Title: Cadherin-5 (Cdh5) in Mus musculus

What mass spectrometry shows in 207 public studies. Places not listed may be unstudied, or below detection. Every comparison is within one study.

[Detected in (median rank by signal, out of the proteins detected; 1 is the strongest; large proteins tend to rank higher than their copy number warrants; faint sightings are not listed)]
* amniotic fluid; #39 of 530 (1 study)
* liver sinusoidal endothelial cells; #220 of 6500 (1 study)
* urine; #260 of 1300 (2 studies, 230 to 300)
* lung endothelial cells; #220 of 900 (1 study)
* ascites; #300 of 1500 (2 studies, 240 to 350)
* blood serum; #270 of 840 (3 studies, 250 to 290)
* lung; #660 of 5000 (21 studies, middle half 390 to 790)
* blood plasma; #280 of 800 (12 studies, middle half 230 to 310)
* bEnd.3 cells; #870 of 5300 (2 studies, 660 to 1100)
* forebrain; #1200 of 7600 (1 study)
* cerebrospinal fluid; #520 of 1500 (6 studies, 360 to 570)
* brain endothelial cells; #820 of 3100 (7 studies, 220 to 2800)
* cerebral microvessels; #750 of 2300 (1 study)
* lung tumor; #1300 of 5500 (1 study)
* synovial fluid; #770 of 2000 (1 study)
* heart endothelial cells; #520 of 820 (1 study)
* epididymal white adipose tissue; #1400 of 5500 (4 studies, 1000 to 2800)
* visceral adipose tissue; #1500 of 6300 (2 studies, 1100 to 1800)
* subcutaneous adipose tissue; #1600 of 6200 (2 studies)
* gonadal adipose tissue; #1700 of 6400 (1 study)
* brown adipose tissue; #1600 of 4600 (9 studies, middle half 1300 to 1800)
* adipose tissue; #1800 of 6500 (1 study)
* muscle-tendon junction; #1300 of 3400 (1 study)
* glomerular endothelial cells; #1500 of 4000 (1 study)
* bronchoalveolar lavage fluid; #1000 of 1900 (2 studies, 460 to 1600)
* glomerulus; #1700 of 5100 (4 studies, 940 to 2800)
* glomeruli; #2500 of 9700 (1 study)
* liver endothelial cells; #1600 of 4100 (1 study)
* left ventricle; #1800 of 4800 (5 studies, 1300 to 2400)
* subcutaneous white adipose tissue; #2000 of 6100 (3 studies, 1500 to 2900)
* heart; #1800 of 4200 (21 studies, middle half 1600 to 2100)
* heart left ventricle; #1900 of 5000 (3 studies, 710 to 2700)
* tendon; #1600 of 3600 (1 study)
* right atrium; #2000 of 5500 (2 studies, 2000 to 2100)
* kidney glomerulus; #2600 of 8800 (1 study)
* lung neutrophils; #1700 of 3800 (1 study)
* left atrium; #2000 of 5300 (2 studies, 1900 to 2200)
* right ventricle; #2000 of 4900 (3 studies, 1600 to 2200)
* embryo head; #2400 of 7400 (1 study)
* cardiac endothelial cells; #1300 of 2100 (1 study)
* circle of Willis; #1800 of 4000 (1 study)
* aorta; #2000 of 4400 (3 studies, 1800 to 2800)
* diaphragm; #2300 of 6100 (1 study)
* gonadal white adipocytes; #2700 of 7600 (1 study)
* muscle; #1900 of 3500 (2 studies, 1600 to 2100)
* quadriceps muscle; #2300 of 4700 (2 studies, 1400 to 3100)
* tibialis anterior muscle; #1800 of 3000 (1 study)
* sciatic nerve; #2800 of 6700 (4 studies, 2500 to 3100)
* skeletal muscle; #2200 of 3800 (7 studies, 1200 to 3100)
* soleus muscle; #2500 of 4900 (4 studies, 1800 to 3100)
* cardiomyocytes; #2700 of 5500 (1 study)
* jejunum; #3200 of 7600 (2 studies, 2800 to 3600)
* neuroblastoma tumor; #3400 of 8200 (2 studies, 2200 to 4600)
* dorsal root ganglion; #3600 of 8800 (2 studies, 2100 to 5000)
* somites; #3300 of 7500 (1 study)
* kidney; #3000 of 5900 (16 studies, middle half 2400 to 3700)
* fetal liver HSPCs; #2200 of 3300 (1 study)
* pancreas; #3400 of 7400 (2 studies, 1900 to 4800)
* anterior presomitic mesoderm; #3400 of 7500 (1 study)
* posterior presomitic mesoderm; #3400 of 7400 (1 study)
* back skin; #2400 of 3600 (1 study)
* testis; #4100 of 9600 (2 studies, 3400 to 4700)
* colon; #3600 of 7500 (3 studies, 700 to 6600)
* liver; #3300 of 5700 (35 studies, middle half 2500 to 3800)
* thoracic aorta; #3800 of 7900 (1 study)
* cardiac outflow tract; #3400 of 6200 (1 study)
* ovary; #3700 of 6900 (2 studies, 3100 to 4200)
* spleen; #3700 of 7000 (8 studies, middle half 3500 to 3900)
* pancreatic islets; #3400 of 5500 (1 study)
* cultured microglia; #3900 of 7000 (1 study)
* kidney tubules; #3600 of 5600 (1 study)
* intestine; #4500 of 7800 (2 studies, 3500 to 5500)
* paw skin; #4300 of 6900 (2 studies, 4100 to 4500)
* thymus; #4600 of 7900 (2 studies, 3700 to 5600)
* hypothalamus; #4200 of 6300 (1 study)
* hippocampus; #4800 of 8400 (1 study)
* stomach; #4700 of 7700 (2 studies, 4300 to 5100)
* prefrontal cortex; #4300 of 6200 (1 study)
* large intestine; #4900 of 7300 (1 study)
* brain; #5300 of 8300 (5 studies, 2200 to 5700)
* striatum; #5500 of 8800 (1 study)
* thalamus; #5700 of 8800 (1 study)
* cerebral cortex; #5700 of 8600 (1 study)
* mammary xenograft tumor (Homo sapiens with Mus musculus); #5600 of 8100 (1 study)

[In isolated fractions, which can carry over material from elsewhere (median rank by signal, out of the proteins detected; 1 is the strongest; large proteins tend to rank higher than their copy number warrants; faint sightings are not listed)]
* brain endothelial cells, culture medium; #46 of 2000 (1 study)
* dermal microvascular endothelial cells, extracellular vesicles; #90 of 3300 (1 study)
* lung, integral membranes; #190 of 2200 (1 study)
* small intestinal epithelial cells, membranes; #350 of 6400 (1 study)
* lung, nuclear extract; #450 of 7400 (1 study)
* lung, insoluble fraction; #230 of 2000 (1 study)
* blood serum, glycoprotein enrichment; #130 of 600 (1 study)
* lung, soluble fraction; #250 of 1900 (1 study)
* brain microvessels, microvascular fragments; #580 of 9100 (1 study)
* brain endothelial cells, extracellular vesicles; #1100 of 4900 (1 study)
* heart left ventricle, soluble fraction; #1100 of 5500 (1 study)
* heart, membranes; #1200 of 4900 (1 study)
* small intestinal epithelial cells, cytosol; #1400 of 4900 (1 study)
* bone marrow, membranes; #2700 of 8900 (1 study)

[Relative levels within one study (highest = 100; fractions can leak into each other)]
* glomerular endothelial cells 100
* kidney 100, liver 68, brain 45
* lung 100
* kidney 100, liver 73, brain 50
* lung 100, subcutaneous white adipose tissue 36, gonadal adipose tissue 31, heart 20, down to brain 5
* dorsal spinal cord 100, dorsal root ganglion 55, sciatic nerve 33, paw skin 17

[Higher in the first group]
* blood plasma of C57BL/6J wild-type mice; Candida albicans infection vs naive, in wild-type mice: 6-fold (n=6)
* blood plasma of 8-week-old C57BL/6J wild-type mice; yeast infection (72 h) vs naive, in wild-type mice: 6-fold (n=6)
* cytoplasmic fraction of bone marrow cells from INR leukemic mice co-cultured with bone marrow endothelial cells; Compound 27 Elovl1 inhibitor (5 days) vs vehicle: 2.4-fold (n=3)
* brown adipose tissue of mice; 12 weeks high-fat diet vs chow diet, in wild type: 1.6-fold (n=4)
* lungs of adult mice with doxycycline-inducible Nedd4-2 deletion in lung epithelial cells and littermate controls; pirfenidone vs vehicle in Nedd4-2 conditional knockout mice: 1.5-fold (n=8)
* back skin of mice; old vs young: 1.4-fold (n=4)

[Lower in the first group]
* amniotic fluid of mouse fetuses; day 17 vs day 15: 1.9-fold (n=3)
* amniotic fluid of mouse fetuses; day 17 vs day 11: 2.1-fold (n=3)
* blood plasma of haptoglobin-knockout mice; 5 days after Trypanosoma brucei brucei infection vs before infection, in haptoglobin-knockout mice: 2.3-fold (n=4)
* epididymal visceral white adipose tissue of mice; 8 weeks high-fat diet vs 8 weeks regular chow: 4.2-fold (n=5)
* epididymal visceral white adipose tissue of mice; 4 weeks high-fat diet then 4 weeks chow vs 8 weeks regular chow: 8.1-fold (n=5)
* medium conditioned for 24 h by gonadal white adipose tissue adipocytes from high-fat-diet-fed mice; medium from Atg7 knockout adipocytes vs medium from wild type adipocytes, both on high-fat diet: 3.2-fold (n=4)
* kidney of C57BL/6J mice; 4 weeks vs 1 week of age: 1.6-fold (n=10)
* lung tissue of mice; bleomycin vs saline, in Vcan heterozygous mice: 1.7-fold (n=3)
* lung of adult C57BL/6J mice; bleomycin (21 days) vs PBS, in wild type: 1.5-fold (n=3)
* primary hepatocytes isolated from liver of adult male C57BL/6NTac mice and 2D-cultured vs liver of adult male C57BL/6NTac mice; 24 h 2D culture of primary hepatocytes vs whole liver: quantified only in Liver (n=8)

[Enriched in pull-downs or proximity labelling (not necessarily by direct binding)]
* streptavidin pull-downs of V5-FZD4-BioID from mouse bEnd.3 brain endothelial cells vs streptavidin pull-downs of GFP-BioID from mouse bEnd.3 brain endothelial cells; FZD4-BioID pull-down vs GFP-BioID pull-down: 6.5-fold (n=2)
* chromatin immunoprecipitates from formaldehyde-crosslinked kidney of C57BL/6N mice; CLOCK pull-down vs IgG control, ZT4: quantified only in CLOCK ZT4 (n=4)
* chromatin immunoprecipitates from formaldehyde-crosslinked lung of C57BL/6N mice; BMAL1 pull-down vs IgG control, ZT4: 2.3-fold (n=3)
* anti-BMAL1, anti-CLOCK and control IgG chromatin pull-downs from crosslinked nuclear extracts of lung of adult C57BL/6N mice; BMAL1 pull-down vs control IgG: 2.7-fold (n=4)

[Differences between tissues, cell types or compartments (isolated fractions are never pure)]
* Mus musculus; brain capillary fraction vs whole brain lysate: 3.4-fold higher (n=4)
* Mus musculus; isolated brain endothelial cells vs full brain tissue: 24-fold higher (n=4)
* Mus musculus; dorsal spinal cord vs dorsal root ganglia: 1.8-fold higher (n=6)
* Mus musculus; kidney vs brain: 2.2-fold higher (n=2)
* Mus musculus; kidney vs brain: 2-fold higher (n=2)
* Mus musculus; liver vs brain: 1.5-fold higher (n=2)
* Mus musculus; lung vs kidney: quantified only in lung (n=3)
* Mus musculus nuclear extract; lung vs liver, ZT7: 17-fold higher (n=3)
* Mus musculus nuclear extract; lung vs liver, ZT10: 37-fold higher (n=3)
* Mus musculus; mesangial cells vs endothelial cells: quantified only in endothelial (n=5)
* Mus musculus; podocytes vs endothelial cells: quantified only in endothelial (n=5)

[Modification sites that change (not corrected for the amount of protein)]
* S632 phosphorylation (P55284): hippocampus of adult male C57BL/6N mice; pilocarpine-induced status epilepticus vs mock treatment, both 4 h after, diazepam given to both: 1.5-fold higher (n=4)
* S632 phosphorylation (P55284): hippocampus of adult male C57BL/6N mice; pilocarpine-induced status epilepticus vs mock treatment, both 24 h after, diazepam given to both: 1.9-fold higher (n=4)